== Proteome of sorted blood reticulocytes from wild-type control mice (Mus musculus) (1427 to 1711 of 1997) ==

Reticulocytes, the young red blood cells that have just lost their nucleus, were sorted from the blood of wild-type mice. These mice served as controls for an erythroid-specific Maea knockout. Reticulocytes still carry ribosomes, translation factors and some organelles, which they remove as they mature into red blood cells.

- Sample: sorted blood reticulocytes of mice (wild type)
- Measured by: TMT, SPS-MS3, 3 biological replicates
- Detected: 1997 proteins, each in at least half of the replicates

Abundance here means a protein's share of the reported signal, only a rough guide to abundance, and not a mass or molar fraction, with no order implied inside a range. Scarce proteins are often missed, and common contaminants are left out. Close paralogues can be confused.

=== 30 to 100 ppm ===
Abca3; Abi1; Acsl4; Actr1a; Adprh; Agpat4; Akr1c13; Alyref; Ank3; Ankrd17; Anxa5; Anxa6; Ap1g2; Ap1s1; Ap3m1; Apool; Arhgap23; Arl2; Arl8a; Armc8; Arpc1b.
Ascc3; Asns; Ass1; Atad3a; Atl2; Atox1; Atp2a2; Atp6ap1; Atxn2; Atxn3; Aven; Bax; Bcl2l13; Bid; Bola1; Bola2; C1qbp; C2cd2l; C2cd5; Calm3; Capza2.
Casp8; Ccdc124; Ccdc43; Cd82; Cdk6; Celf1; Chac2; Chuk; Clasp2; Cnpy4; Commd5; Copg2; Cops7b; Copz1; Coro1b; Cpd; Cpne2; Cryl1; Cyfip1; Czib; Dars2.
Dazap1; Dcaf6; Dctn4; Ddx20; Dhx30; Dkc1; Drg1; Dynll1; Dyrk1a; Echdc1; Eci2; Eif4h; Elp1; Emc1; Emd; Epn1; Exoc4; Exoc6; Fabp4; Fadd; Fam162a.
Fam50a; Fam98a; Flot1; Fmr1; Gale; Gch1; Gemin2; Gga1; Gigyf2; Glmn; Gmppb; Gmpr; Gnb1; Gsk3b; Gusb; H2ax; H3c14; Hacd3; Hace1; Hadh; Hat1.
Hdgf; Hebp1; Hectd3; Hnrnpa1; Hnrnpc; Hnrnpl; Hsd17b12; Hsdl2; Hspa1b; Hspbp1; Iah1; Iars2; Ibtk; Idh2; Igbp1; Ipo4; Jpt1; Jpt2; Kcnab2; Klc1; Klhl25.
Kpna4; Lactb2; Lamtor2; Lman2; Lsm14a; Man2c1; Map2k1; Map3k6; Map3k7; Mapk1; Mapk9; Marchf8; Mark2; Mark3; Mat2a; Mettl26; Mical3; Mien1; Mix23; Mknk1; Mob2.
Mocs3; Mogs; Mtx2; Mydgf; Myl12a; Myl6; Myl9; Myo9b; Nadk2; Naga; Nat2; Natd1; Ncbp1; Ndufa6; Ndufb10; Ndufb4; Ndufs4; Nedd4; Nln; Nme7; Npc2.
Nqo2; Nr1d2; Nras; Nub1; Nudcd2; Nup43; Opa1; Osbpl11; Osgep; Ostf1; Pafah1b2; Parp10; Pcyt2; Pdcd2; Pdia2; Pdxk; Pef1; Pex19; Pfdn4; Pggt1b; Pgrmc2.
Pheta2; Pi4k2b; Pias1; Pik3cb; Pin1; Plin3; Plscr1; Poc5; Ppih; Ppp6r2; Prex1; Prkcsh; Psmd10; Psmd9; Psmg1; Pycard; Pycr2; UPF0235 protein C15orf40 homolog (Q9CRC3); Rab3gap1; Rab4a; Rab9a.
Rabggta; Rb1cc1; Rhd; Rnasel; Rnf14; Rnf20; Rp2; Rpe; Rpl22l1; Rpn1; Rps27a; Rps6ka3; Rragc; Rrm2; Rtn3; Scamp2; Scly; Scyl2; Sec13; Sec22b; Sec24c.
Sec61a1; Sepsecs; Setd3; Sh3bp1; Shq1; Slc30a1; Slc9a1; Smap2; Snrnp70; Stk38; Strn3; Stx12; Sucla2; Suclg1; Taf15; Tango2; Thumpd3; Timm44; Timm50; Tm9sf2; Tmcc2.
Tmem30a; Tnr; Tpd52l2; Trafd1; Trak2; Trappc12; Trip10; Trip13; Trpv2; Tsc22d2; Tsc22d4; Tsfm; Tssc4; Ttc38; Ttf2; Tuba3a; Tubgcp6; Txndc17; Uap1; Uba3; Ubap2l.
Ube2t; Ubxn2b; Uchl4; Uggt1; Vamp7; Vasp; Vsir; Wasf2; Wdr37; Xpo5; Ykt6; Zw10.